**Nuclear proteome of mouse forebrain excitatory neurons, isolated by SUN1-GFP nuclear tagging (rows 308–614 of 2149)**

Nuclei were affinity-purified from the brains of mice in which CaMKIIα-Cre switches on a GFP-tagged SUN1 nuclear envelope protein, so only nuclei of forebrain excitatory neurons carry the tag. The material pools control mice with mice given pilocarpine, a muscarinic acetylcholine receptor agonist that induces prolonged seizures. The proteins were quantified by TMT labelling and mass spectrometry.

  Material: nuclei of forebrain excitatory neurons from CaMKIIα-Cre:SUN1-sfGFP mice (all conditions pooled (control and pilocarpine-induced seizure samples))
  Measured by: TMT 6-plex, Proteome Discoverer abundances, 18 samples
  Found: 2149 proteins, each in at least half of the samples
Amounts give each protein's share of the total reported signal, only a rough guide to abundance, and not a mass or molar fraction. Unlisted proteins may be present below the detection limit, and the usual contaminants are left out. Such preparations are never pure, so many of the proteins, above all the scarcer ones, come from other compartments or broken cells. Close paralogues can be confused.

Protein SCAI (Scai): 820 ppm, known location: membrane and nucleus; Protein RRP5 homolog (Pdcd11): 820 ppm, known location: nucleus and nucleolus; Tubulin beta-2B chain (Tubb2b): 820 ppm, known location: cytoplasm and cytoskeleton; Nesprin-2 (Syne2): 820 ppm, known location: nucleus and sarcoplasmic reticulum membrane; THO complex subunit 5 homolog (Thoc5): 810 ppm; RNA polymerase-associated protein CTR9 homolog (Ctr9): 810 ppm, known location: nucleus; PHD finger protein 3 (Phf3): 800 ppm; Nuclear pore complex protein Nup160 (Nup160): 800 ppm, known location: nucleus and nuclear pore complex; High mobility group protein HMG-I/HMG-Y (Hmga1): 800 ppm, known location: nucleus and chromosome.
Cohesin subunit SA-2 (Stag2): 790 ppm; Large ribosomal subunit protein eL6 (Rpl6): 790 ppm, known location: cytoplasm and cytosol; Paired amphipathic helix protein Sin3b (Sin3b): 790 ppm, known location: nucleus; UAP56-interacting factor (Fyttd1): 790 ppm, known location: nucleus and nucleoplasm; Erlin-1 (Erlin1): 790 ppm, known location: endoplasmic reticulum; NF-kappa-B-repressing factor (Nkrf): 770 ppm, known location: nucleus and nucleolus; THO complex subunit 4 (Alyref): 770 ppm, known location: nucleus and cytoplasm; Pleiotropic regulator 1 (Plrg1): 770 ppm, known location: nucleus; RNA-binding protein with serine-rich domain 1 (Rnps1): 750 ppm, known location: nucleus and cytoplasm.
Barrier-to-autointegration factor (Banf1): 740 ppm, known location: nucleus and chromosome; CDNA sequence BC005561 (BC005561): 740 ppm; FACT complex subunit SSRP1 (Ssrp1): 740 ppm, known location: nucleus and chromosome; Histone-lysine N-methyltransferase SETD2 (Setd2): 740 ppm, known location: nucleus and chromosome; RNA-binding protein 5 (Rbm5): 740 ppm, known location: nucleus; Poly [ADP-ribose] polymerase (Parp1): 740 ppm; Protein TASOR (Tasor): 730 ppm, known location: nucleus and chromosome; Tubulin alpha-1A chain (Tuba1a): 730 ppm, known location: cytoplasm and cytoskeleton; Non-histone chromosomal protein HMG-14 (Hmgn1): 730 ppm, known location: nucleus and cytoplasm.
Chromodomain-helicase-DNA-binding protein 9 (Chd9): 730 ppm, known location: cytoplasm and nucleus; Glutamate dehydrogenase 1, mitochondrial (Glud1): 720 ppm, known location: mitochondrion and endoplasmic reticulum; Snf2-related CREBBP activator protein (Srcap): 720 ppm; PWWP domain-containing protein (Hdgfrp3): 720 ppm; Tubulin beta-4B chain (Tubb4b): 720 ppm, known location: cytoplasm and cytoskeleton; Uncharacterized protein (Gm17190): 720 ppm; High mobility group protein 20A (Hmg20a): 720 ppm, known location: nucleus; Neurofilament light polypeptide (Nefl): 710 ppm, known location: cell projection and axon; Serine/arginine repetitive matrix protein 1 (Srrm1): 710 ppm, known location: nucleus.
Tubulin beta-5 chain (Tubb5): 710 ppm, known location: cytoplasm and cytoskeleton; Cleavage and polyadenylation specificity factor subunit 1 (Cpsf1): 700 ppm, known location: nucleus and nucleoplasm; Zinc finger MYM-type protein 4 (Zmym4): 700 ppm; U1 small nuclear ribonucleoprotein C (Snrpc): 690 ppm, known location: nucleus; ATP-dependent RNA helicase DDX18 (Ddx18): 690 ppm, known location: nucleus and nucleolus; Large ribosomal subunit protein eL13 (Rpl13): 690 ppm, known location: cytoplasm; Splicing factor, arginine/serine-rich 19 (Scaf1): 680 ppm, known location: nucleus; Double-stranded RNA-specific editase 1 (Adarb1): 680 ppm, known location: nucleus and nucleolus; Chromobox protein homolog 1 (Cbx1): 680 ppm, known location: nucleus.
Cohesin subunit SA-1 (Stag1): 670 ppm, known location: nucleus and chromosome; DNA methyltransferase 1-associated protein 1 (Dmap1): 670 ppm, known location: nucleus and cytoplasm; Cullin-4A (Cul4a): 660 ppm; Sister chromatid cohesion protein PDS5 homolog A (Pds5a): 660 ppm; PRP40 pre-mRNA processing factor 40 homolog B (Yeast) (Prpf40b): 660 ppm; Rcc1 protein (Rcc1): 660 ppm; Large ribosomal subunit protein uL4 (Rpl4): 650 ppm, known location: cytoplasm; Heat shock 70 kDa protein 1B (Hspa1b): 650 ppm, known location: cytoplasm and cytoskeleton; Large ribosomal subunit protein uL3 (Rpl3): 640 ppm, known location: nucleus and nucleolus.
Rpl7a protein (Rpl7a): 640 ppm; Nuclear pore complex protein Nup93 (Nup93): 640 ppm, known location: nucleus and nuclear pore complex; Integrase interactor 1 (Smarcb1): 640 ppm; Regulation of nuclear pre-mRNA domain-containing protein 2 (Rprd2): 630 ppm; Cyclin-dependent kinase 11B (Cdk11b): 630 ppm; YTH domain-containing protein 1 (Ythdc1): 620 ppm, known location: nucleus; GTP-binding protein 4 (Gtpbp4): 620 ppm, known location: nucleus and nucleolus; Cytoplasmic dynein 1 heavy chain 1 (Dync1h1): 620 ppm, known location: cytoplasm and cytoskeleton; Exosome RNA helicase MTR4 (Mtrex): 620 ppm, known location: nucleus and nucleoplasm.
Small ribosomal subunit protein eS1 (Rps3a): 620 ppm, known location: cytoplasm and nucleus; Plectin (Plec): 610 ppm, known location: cytoplasm and cytoskeleton; RNA helicase (Ddx39): 610 ppm; Biorientation of chromosomes in cell division protein 1-like 1 (Bod1l): 610 ppm, known location: chromosome; Splicing factor, proline- and glutamine-rich (Sfpq): 610 ppm, known location: nucleus and cytoplasm; Coilin (Coil): 610 ppm; Integrator complex subunit 3 (Ints3): 610 ppm, known location: nucleus and cytoplasm; Apoptosis inhibitor 5 (Api5): 600 ppm, known location: nucleus and cytoplasm; Methyl-CpG-binding domain protein 3 (Mbd3): 600 ppm, known location: nucleus and chromosome.
MKIAA1649 protein (Poldip3): 600 ppm; Serine/arginine-rich-splicing factor 11 (Srsf11): 600 ppm; Putative uncharacterized protein (Srsf10): 600 ppm; Polypyrimidine tract binding protein 1 (Ptbp1): 600 ppm; Zinc finger MYND domain-containing protein 11 (Zmynd11): 600 ppm; MKIAA0968 protein (Camk2a): 600 ppm; MKIAA0112 protein (Rrs1): 600 ppm; Heterogeneous nuclear ribonucleoprotein L-like (Hnrnpll): 600 ppm; AT-rich interactive domain-containing protein 2 (Arid2): 600 ppm, known location: nucleus.
RNA-splicing ligase RtcB homolog (Rtcb): 600 ppm, known location: nucleus and cytoplasm; Histone-lysine N-methyltransferase (Kmt2d): 590 ppm; Probable 28S rRNA (cytosine-C(5))-methyltransferase (Nop2): 590 ppm; Phf20l1 protein (Phf20l1): 590 ppm; Tubulin beta-4A chain (Tubb4a): 590 ppm, known location: cytoplasm and cytoskeleton; Polypyrimidine tract-binding protein 3 (Ptbp3): 590 ppm; Poly(rC)-binding protein 2 (Pcbp2): 580 ppm, known location: nucleus and cytoplasm; RNA polymerase II-associated factor 1 homolog (Paf1): 580 ppm, known location: nucleus; Large ribosomal subunit protein uL18 (Rpl5): 580 ppm, known location: cytoplasm and nucleus.
Deoxynucleotidyltransferase terminal-interacting protein 2 (Dnttip2): 580 ppm, known location: nucleus and nucleolus; Tubulin alpha chain (Tuba4a): 580 ppm; Midasin AAA ATPase 1 (Mdn1): 580 ppm; Histone-lysine N-methyltransferase 2A (Kmt2a): 580 ppm, known location: nucleus; Bromodomain-containing protein 2 (Brd2): 580 ppm, known location: nucleus and chromosome; Snrpf protein (Snrpf): 580 ppm; Histone-lysine N-methyltransferase EHMT1 (Ehmt1): 570 ppm; GTP-binding nuclear protein Ran (Ran): 570 ppm, known location: nucleus and cytoplasm; Alpha-internexin (Ina): 570 ppm.
Putative RNA-binding protein Luc7-like 2 (Luc7l2): 570 ppm, known location: nucleus and nucleoplasm; Tenascin-R (Tnr): 570 ppm, known location: secreted and extracellular space; U6 snRNA-associated Sm-like protein LSm6 (Lsm6): 570 ppm, known location: cytoplasm and nucleus; Pre-mRNA-splicing factor CWC22 homolog (Cwc22): 570 ppm, known location: nucleus; Small nuclear ribonucleoprotein Sm D3 (Snrpd3): 570 ppm, known location: cytoplasm and cytosol; RNA-binding protein 28 (Rbm28): 570 ppm, known location: nucleus and nucleolus; Heterogeneous nuclear ribonucleoprotein F (Hnrnpf): 570 ppm, known location: nucleus and nucleoplasm; Peptidyl-prolyl cis-trans isomerase (Ppil1): 560 ppm; Spectrin beta chain (Sptbn2): 560 ppm.
Small subunit processome component 20 homolog (Utp20): 560 ppm; DNA-binding protein SATB2 (Satb2): 560 ppm, known location: nucleus; Small nuclear ribonucleoprotein G (Snrpg): 560 ppm, known location: cytoplasm and cytosol; Lysine-specific demethylase PHF2 (Phf2): 560 ppm, known location: nucleus and nucleolus; Endoplasmic reticulum chaperone BiP (Hspa5): 550 ppm, known location: endoplasmic reticulum and melanosome; Serine/threonine-protein phosphatase 1 regulatory subunit 10 (Ppp1r10): 550 ppm, known location: nucleus and chromosome; Nuclear pore complex protein Nup85 (Nup85): 550 ppm, known location: nucleus and nuclear pore complex; Tubulin beta-3 chain (Tubb3): 550 ppm, known location: cytoplasm and cytoskeleton; Polyadenylate-binding protein 1 (Pabpc1): 550 ppm, known location: cytoplasm and stress granule.
RNA transcription, translation and transport factor protein (RTRAF): 550 ppm, known location: nucleus and cytoplasm; Creatine kinase U-type, mitochondrial (Ckmt1): 550 ppm, known location: mitochondrion; Bromodomain and WD repeat-containing protein 1 (Brwd1): 550 ppm, known location: cytoplasm and nucleus; Calcineurin binding protein 1, isoform CRA_a (Cabin1): 550 ppm; Parafibromin (Cdc73): 540 ppm, known location: nucleus; Nuclear cap-binding protein subunit 3 (Ncbp3): 540 ppm, known location: nucleus and cytoplasm; Lysine-specific histone demethylase 1A (Kdm1a): 540 ppm; AF4/FMR2 family member 4 (Aff4): 540 ppm, known location: nucleus and chromosome; Ubinuclein-1 (Ubn1): 540 ppm, known location: nucleus and nucleoplasm.
Nuclear envelope pore membrane protein POM 121 (Pom121): 540 ppm, known location: nucleus and nuclear pore complex; RNA-binding protein Nova-2 (Nova2): 530 ppm, known location: nucleus; Poly(rC)-binding protein 1 (Pcbp1): 530 ppm, known location: nucleus and cytoplasm; Probable ATP-dependent RNA helicase DDX27 (Ddx27): 530 ppm, known location: nucleus and nucleolus; Ribosomal oxygenase 1 (Riox1): 530 ppm, known location: nucleus and nucleolus; Large ribosomal subunit protein uL29 (Rpl35): 530 ppm, known location: cytoplasm; RNA helicase aquarius (Aqr): 530 ppm, known location: nucleus and nucleoplasm; Ribosome-binding protein 1 (Rrbp1): 530 ppm; Pescadillo homolog (Pes1): 530 ppm, known location: nucleus and nucleolus.
UDP-N-acetylglucosamine--peptide N-acetylglucosaminyltransferase 110 kDa subunit (Ogt): 520 ppm, known location: cytoplasm and nucleus; Small ribosomal subunit protein eS4 (Rps4x): 520 ppm, known location: cytoplasm and nucleus; PHD finger-like domain-containing protein 5A (Phf5a): 510 ppm, known location: nucleus; Nucleolar protein 14 (Nop14): 510 ppm, known location: nucleus and nucleolus; Large ribosomal subunit protein eL27 (Rpl27): 510 ppm, known location: cytoplasm and cytosol; Scaffold attachment factor B2 (Safb2): 510 ppm, known location: cytoplasm and nucleus; MCG140111, isoform CRA_c (Zfp512b): 510 ppm; Large ribosomal subunit protein uL11 (Rpl12): 510 ppm, known location: cytoplasm; Putative uncharacterized protein (Ddx41): 510 ppm.
Transcription factor A, mitochondrial (Tfam): 510 ppm, known location: mitochondrion and nucleus; Torsin-1A-interacting protein 1 (Tor1aip1): 500 ppm, known location: nucleus; Cullin-4B (Cul4b): 500 ppm, known location: cytoplasm and nucleus; La-related protein 7 (Larp7): 500 ppm, known location: nucleus and nucleoplasm; YEATS domain-containing protein 4 (Yeats4): 500 ppm, known location: nucleus; MCG21756, isoform CRA_a (Nup205): 490 ppm; Histone-lysine N-methyltransferase (Nsd3): 490 ppm; Nucleolar pre-ribosomal-associated protein 1 (Urb1): 490 ppm; RNA-binding protein 14 (Rbm14): 490 ppm, known location: nucleus and nucleolus.
B-cell CLL/lymphoma 7 protein family member A (Bcl7a): 490 ppm; Transcriptional repressor p66 alpha (Gatad2a): 490 ppm; RRP12-like protein (Rrp12): 490 ppm, known location: nucleus and nucleolus; General transcription factor 3C polypeptide 1 (Gtf3c1): 480 ppm, known location: nucleus; SUN domain-containing protein 2 (Sun2): 480 ppm, known location: nucleus and endosome membrane; Survival of motor neuron-related-splicing factor 30 (Smndc1): 480 ppm, known location: nucleus and cajal body; Bromodomain-containing protein 8 (Brd8): 480 ppm, known location: nucleus; Transcriptional repressor CTCF (Ctcf): 480 ppm, known location: nucleus and nucleoplasm; THO complex subunit 7 homolog (Thoc7): 480 ppm, known location: cytoplasm and nucleus.
Surfeit locus protein 6 (Surf6): 480 ppm, known location: nucleus and nucleoplasm; Serine/arginine-rich-splicing factor 12 (Srsf12): 470 ppm; BRCA2-interacting transcriptional repressor EMSY (Emsy): 470 ppm, known location: nucleus; MAX gene-associated protein (Mga): 470 ppm; WD repeat-containing protein 18 (Wdr18): 470 ppm, known location: nucleus and nucleolus; Serine/threonine-protein phosphatase PP1-beta catalytic subunit (Ppp1cb): 470 ppm, known location: cytoplasm and nucleus; Dynein light chain 1, cytoplasmic (Dynll1): 470 ppm, known location: cytoplasm and cytoskeleton; Putative uncharacterized protein (Rsl1d1): 470 ppm; Cell growth-regulating nucleolar protein (Lyar): 470 ppm, known location: nucleus and nucleolus.
Putative uncharacterized protein (Nono): 470 ppm; Casein kinase II subunit alpha (Csnk2a1): 470 ppm, known location: nucleus; Nuclear valosin-containing protein-like (Nvl): 460 ppm, known location: nucleus and nucleolus; Large ribosomal subunit protein uL30 (Rpl7): 460 ppm, known location: cytoplasm; PR domain-containing 2, with ZNF domain (Prdm2): 460 ppm; Nucleoporin Nup37 (Nup37): 460 ppm, known location: chromosome and centromere; ATP-dependent RNA helicase DDX51 (Ddx51): 460 ppm, known location: nucleus and nucleolus; Arginine/serine-rich protein PNISR (Pnisr): 460 ppm; Tubulin beta-6 chain (Tubb6): 450 ppm, known location: cytoplasm and cytoskeleton.
Crooked neck-like protein 1 (Crnkl1): 450 ppm, known location: nucleus; Integrator complex subunit 6 (Ints6): 450 ppm, known location: nucleus and chromosome; pre-mRNA 3' end processing protein WDR33 (Wdr33): 450 ppm, known location: nucleus; Pre-mRNA-splicing factor 38B (Prpf38b): 450 ppm, known location: nucleus; Elongation factor 1-alpha 2 (Eef1a2): 450 ppm, known location: endoplasmic reticulum; Small ribosomal subunit protein uS9 (Rps16): 450 ppm, known location: cytoplasm and nucleus; Zinc finger protein 800 (Znf800): 440 ppm, known location: nucleus; WD repeat domain 36 (Wdr36): 440 ppm; Calcium/calmodulin-dependent protein kinase type II subunit beta (Camk2b): 440 ppm, known location: cytoplasm and cytoskeleton.
Glial fibrillary acidic protein (Gfap): 440 ppm, known location: cytoplasm; Large ribosomal subunit protein uL2 (Rpl8): 440 ppm, known location: cytoplasm; Proline-, glutamic acid- and leucine-rich protein 1 (Pelp1): 440 ppm, known location: nucleus and nucleolus; Putative uncharacterized protein (Xab2): 440 ppm; RNA-binding protein FUS (Fus): 440 ppm, known location: nucleus; Zinc finger protein 280D (Znf280d): 440 ppm, known location: nucleus; Putative RNA-binding protein 15B (Rbm15b): 440 ppm, known location: nucleus and nucleoplasm; Retinoblastoma-binding protein 5 (Rbbp5): 440 ppm, known location: nucleus; Microtubule-associated protein (Map4): 440 ppm.
Protein FAM98B (Fam98b): 430 ppm, known location: nucleus and cytoplasm; Ligand-dependent nuclear receptor-interacting factor 1 (Lrif1): 430 ppm; Mediator of RNA polymerase II transcription subunit 14 (Med14): 430 ppm, known location: nucleus; Mediator of RNA polymerase II transcription subunit 1 (Med1): 430 ppm, known location: nucleus; Zinc finger protein ubi-d4 (Dpf2): 430 ppm; ATPase, Ca++ transporting, cardiac muscle, slow twitch 2, isoform CRA_b (Atp2a2): 430 ppm; Constitutive coactivator of peroxisome proliferator-activated receptor gamma (Fam120b): 430 ppm, known location: nucleus; Small ribosomal subunit protein uS5 (Rps2): 430 ppm, known location: cytoplasm and nucleus; RNA-binding protein 10 (Rbm10): 420 ppm, known location: nucleus.
Splicing factor, suppressor of white-apricot homolog (Sfswap): 420 ppm, known location: nucleus; Nucleolar protein 8 (Nol8): 420 ppm; H/ACA ribonucleoprotein complex subunit (Gar1): 420 ppm; U3 small nucleolar RNA-associated protein 14 homolog A (Utp14a): 420 ppm, known location: nucleus and nucleolus; SWI/SNF-related matrix-associated actin-dependent regulator of chromatin subfamily D member 3 (Smarcd3): 420 ppm, known location: nucleus; Zinc finger CCCH domain-containing protein 13 (Zc3h13): 420 ppm, known location: nucleus and nucleoplasm; Constitutive coactivator of PPAR-gamma-like protein 1 (FAM120A): 410 ppm, known location: cytoplasm and cell membrane; Testis-expressed protein 10 (Tex10): 410 ppm, known location: nucleus and nucleolus; Nucleoporin SEH1 (Seh1l): 410 ppm, known location: chromosome and centromere.
Protein BUD31 homolog (Bud31): 410 ppm, known location: nucleus; Small ribosomal subunit protein uS8 (Rps15a): 400 ppm, known location: cytoplasm and nucleus; Large ribosomal subunit protein eL29 (Rpl29): 400 ppm, known location: cytoplasm; Ankyrin repeat domain-containing protein 11 (Ankrd11): 400 ppm; Small ribosomal subunit protein eS8 (Rps8): 400 ppm, known location: cytoplasm and membrane; Pumilio homolog 3 (Pum3): 400 ppm; Splicing factor U2AF 65 kDa subunit (U2af2): 400 ppm, known location: nucleus; LSM4 homolog, U6 small nuclear RNA associated (S. cerevisiae), isoform CRA_b (Lsm4): 390 ppm; Integrator complex subunit 13 (IntS13): 390 ppm, known location: nucleus and cytoplasm.
Bromodomain-containing protein 1 (Brd1): 390 ppm, known location: nucleus and chromosome; Bromodomain-containing protein 7 (Brd7): 390 ppm, known location: nucleus and chromosome; Zinc finger protein 644 (Zfp644): 390 ppm; WD repeat-containing protein 82 (Wdr82): 390 ppm, known location: nucleus and chromosome; Mediator of RNA polymerase II transcription subunit 17 (Med17): 380 ppm, known location: nucleus; MKIAA0187 protein (Bms1): 380 ppm; Rps19 protein (Rps19): 380 ppm; Small ribosomal subunit protein eS6 (Rps6): 380 ppm, known location: cytoplasm and nucleus; Rho guanine nucleotide exchange factor 2 (Arhgef2): 380 ppm, known location: cytoplasm and cytoskeleton.
MCG16685, isoform CRA_d (Wtap): 380 ppm; Protein IWS1 homolog (Iws1): 380 ppm, known location: nucleus; Polyhomeotic-like protein 3 (Phc3): 380 ppm; Mediator of RNA polymerase II transcription subunit 12-like protein (Med12l): 370 ppm, known location: nucleus; Cell division cycle and apoptosis regulator protein 1 (Ccar1): 370 ppm, known location: cytoplasm and perinuclear region; Ankyrin-2 (Ank2): 370 ppm, known location: cytoplasm and cytoskeleton; Splicing factor 3B subunit 6 (Sf3b6): 370 ppm, known location: nucleus; Serine/threonine-protein phosphatase PP1-alpha catalytic subunit (Ppp1ca): 370 ppm, known location: cytoplasm and nucleus; Serine/threonine-protein phosphatase PP1-gamma catalytic subunit (Ppp1cc): 370 ppm, known location: cytoplasm and nucleus.
Small nuclear ribonucleoprotein E (Snrpe): 370 ppm, known location: cytoplasm and cytosol; Ribosomal biogenesis protein LAS1L (Las1l): 370 ppm, known location: nucleus and nucleolus; MKIAA4096 protein (Dhx8): 370 ppm; Protein Wiz (Wiz): 370 ppm; Importin subunit alpha-5 (Kpna1): 370 ppm, known location: cytoplasm and nucleus; SR-related CTD-associated factor 11 (Scaf11): 370 ppm; Polyadenylate-binding protein 2 (Pabpn1): 370 ppm, known location: cytoplasm and nucleus; PHD finger protein 21A (Phf21a): 370 ppm, known location: nucleus; Zinc finger MYM-type protein 2 (Zmym2): 370 ppm, known location: nucleus.
General transcription factor II-I (Gtf2i): 370 ppm, known location: cytoplasm and nucleus; Proline-rich protein 12 (Prr12): 360 ppm, known location: nucleus and postsynaptic density; Transmembrane protein 201 (Tmem201): 360 ppm, known location: nucleus; Chromodomain-helicase-DNA-binding protein 1 (Chd1): 360 ppm, known location: nucleus and cytoplasm; M-phase phosphoprotein 8 (Mphosph8): 360 ppm, known location: nucleus and chromosome; Zinc finger CCCH domain-containing protein 4 (Zc3h4): 360 ppm, known location: chromosome; RNA binding protein fox-1 homolog 1 (Rbfox1): 360 ppm, known location: nucleus and cytoplasm; AT-rich interactive domain-containing protein 4B (Arid4b): 360 ppm, known location: nucleus; RIKEN cDNA 1110037F02 gene (1110037F02Rik): 360 ppm.
C2H2-type domain-containing protein (Zfp592): 360 ppm; Ribosome production factor 2 homolog (Rpf2): 360 ppm, known location: nucleus and nucleolus; Large ribosomal subunit protein eL20 (Rpl18a): 350 ppm, known location: cytoplasm; Polyglutamine-binding protein 1 (Pqbp1): 350 ppm, known location: nucleus and cytoplasmic granule; pre-rRNA 2'-O-ribose RNA methyltransferase FTSJ3 (Ftsj3): 350 ppm, known location: nucleus and nucleolus; Receptor-type tyrosine-protein phosphatase zeta (Ptprz1): 350 ppm, known location: cell membrane and secreted; Ribosomal protein (Rpl10a): 350 ppm; Sodium/potassium-transporting ATPase subunit alpha (Atp1a3): 350 ppm; Ras/Rap GTPase-activating protein SynGAP (Syngap1): 350 ppm, known location: membrane and synapse.
AT-rich interactive domain-containing protein 4A (Arid4a): 350 ppm, known location: nucleus; URB2 ribosome biogenesis 2 homolog (S. cerevisiae) (Urb2): 350 ppm; Large ribosomal subunit protein eL34 (Rpl34): 350 ppm, known location: cytoplasm and cytosol; Telomeric repeat-binding factor 2 (Terf2): 350 ppm, known location: nucleus and chromosome; Putative uncharacterized protein (Ddx54): 350 ppm; Pre-mRNA-splicing factor 38A (Prpf38a): 350 ppm, known location: nucleus; Nuclear factor 1 (Nfix): 350 ppm; Mitotic checkpoint protein BUB3 (Bub3): 350 ppm, known location: nucleus and chromosome; Probable U3 small nucleolar RNA-associated protein 11 (Utp11): 340 ppm, known location: nucleus and nucleolus.
Mediator of RNA polymerase II transcription subunit 24 (Med24): 340 ppm; Rpl17 protein (Rpl17): 340 ppm; WD repeat-containing protein 5 (Wdr5): 340 ppm, known location: nucleus; CCAAT/enhancer-binding protein zeta (Cebpz): 340 ppm; Putative RNA-binding protein Luc7-like 1 (Luc7l): 340 ppm; Microtubule-associated protein 2 (Map2): 340 ppm, known location: cytoplasm and cytoskeleton; Protein AATF (Aatf): 340 ppm, known location: nucleus and nucleolus; Casein kinase II subunit beta (Csnk2b): 340 ppm; Pre-mRNA-processing factor 17 (Cdc40): 340 ppm, known location: nucleus.
Nuclear pore complex protein Nup50 (Nup50): 340 ppm, known location: nucleus and nuclear pore complex; ATP-dependent RNA helicase DHX30 (Dhx30): 340 ppm, known location: cytoplasm and mitochondrion; Putative uncharacterized protein (Rpl24): 340 ppm; Anti-dectin-1 15E2 heavy chain (A0A097PUH2): 340 ppm; Nucleolar complex protein 2 homolog (Noc2l): 340 ppm; Putative uncharacterized protein (Rrp7a): 340 ppm; Zinc finger protein 462 (Znf462): 330 ppm, known location: nucleus; Histone acetyltransferase KAT7 (Kat7): 330 ppm, known location: nucleus and chromosome; WD repeat-containing protein 3 (Wdr3): 330 ppm, known location: nucleus and nucleolus.
KRR1 small subunit processome component homolog (Krr1): 330 ppm, known location: nucleus and nucleolus; Methyl-CpG-binding domain protein 2 (Mbd2): 330 ppm, known location: nucleus and chromosome; Caskin-1 (Caskin1): 330 ppm, known location: cytoplasm; RAD21 homolog (S. pombe) (Rad21): 330 ppm; DEAH (Asp-Glu-Ala-His) box polypeptide 16 (Dhx16): 330 ppm; DNA-directed RNA polymerases I, II, and III subunit RPABC1 (Polr2e): 330 ppm, known location: nucleus and nucleolus; Tetratricopeptide repeat protein 14 (Ttc14): 330 ppm; Splicing factor 3B subunit 4 (Sf3b4): 330 ppm, known location: nucleus; U2 small nuclear ribonucleoprotein auxiliary factor 35 kDa subunit-related protein 2-like (Zrsr2-ps1): 330 ppm, known location: nucleus.
Poly(rC)-binding protein 3 (Pcbp3): 330 ppm, known location: cytoplasm.